PBR1 – Uncharacterized oxidoreductase YNL181W in Saccharomyces cerevisiae [P53878]

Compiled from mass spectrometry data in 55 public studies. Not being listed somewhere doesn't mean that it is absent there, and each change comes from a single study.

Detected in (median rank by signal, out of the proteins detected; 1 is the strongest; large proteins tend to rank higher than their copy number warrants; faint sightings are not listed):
• meiotic cells — no. 1100 of 2600 (1 study)
• cultured cells — no. 1600 of 3700 (47 studies, middle half 1300 to 1900)

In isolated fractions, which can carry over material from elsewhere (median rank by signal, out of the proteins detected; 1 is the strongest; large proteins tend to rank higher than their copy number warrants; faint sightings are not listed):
• cultured cells, ER membranes, Rtn1 immunoisolation — no. 69 of 1600 (1 study)
• cultured cells, ER membranes, Elo3 immunoisolation — no. 100 of 2100 (1 study)
• cultured cells, vacuolar membrane — no. 270 of 2600 (1 study)
• cultured cells, carbonate-washed membranes — no. 330 of 2900 (1 study)
• cultured cells, nucleus — no. 670 of 3400 (1 study)
• cultured cells, 6,000 g pellet — no. 780 of 4000 (1 study)
• cultured cells, vacuoles — no. 620 of 2100 (1 study)
• cultured cells, mitochondria — no. 830 of 3500 (2 studies, 760 to 900)
• cultured cells, 3,000 g pellet — no. 1000 of 3900 (1 study)
• cultured cells, 1,000 g pellet — no. 1000 of 3900 (1 study)
• cultured cells, crude membranes — no. 1000 of 3500 (1 study)
• cultured cells, 12,000 g pellet — no. 1000 of 3600 (1 study)

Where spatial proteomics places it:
• endoplasmic reticulum — yeast cells

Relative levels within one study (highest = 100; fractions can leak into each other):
• fractions of cultured cells: ER membranes, Rtn1 immunoisolation 100, carbonate-washed membranes 15, crude membranes 6, whole 2
• fractions of cultured cells: 6,000 g pellet 100, 3,000 g pellet 87, 1,000 g pellet 79, 12,000 g pellet 58, down to 78,000 g pellet 1

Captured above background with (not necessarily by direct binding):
• ALFA-tagged Lcb1 pull-down vs untagged control pull-down [anti-ALFA pull-downs from Saccharomyces cerevisiae cells]: 2.6x (n=3)
• ALFA-tagged Lcb1 lacking transmembrane helix 1 pull-down vs untagged control pull-down [anti-ALFA pull-downs from Saccharomyces cerevisiae cells]: 2.1x (n=3)

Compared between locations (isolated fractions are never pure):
• Elo3-isolated ER membranes vs whole cell lysate [Saccharomyces cerevisiae cells expressing Elo3 bait grown in SCD complete medium]: 28x higher (n=3)
• Rtn1-isolated ER membranes vs whole cell lysate [Saccharomyces cerevisiae cells expressing Rtn1 bait grown in SCD complete medium]: 24x higher (n=3)